Title: H2A-VII Histone H2A in Gallus gallus

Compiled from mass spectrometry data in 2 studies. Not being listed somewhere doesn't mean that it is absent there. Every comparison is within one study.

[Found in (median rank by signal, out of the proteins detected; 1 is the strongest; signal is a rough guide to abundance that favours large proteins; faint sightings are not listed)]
• breast muscle — no. 230 of 1300 (1 study)

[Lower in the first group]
• chondrogenic micromass cultures from chicken embryonic limb bud chondroprogenitor cells | day 15 vs day 1 of chondrogenic culture | 3.2-fold (n=3)
• chondrogenic micromass cultures from chicken embryonic limb bud chondroprogenitor cells | day 6 vs day 1 of chondrogenic culture | 4.1-fold (n=3)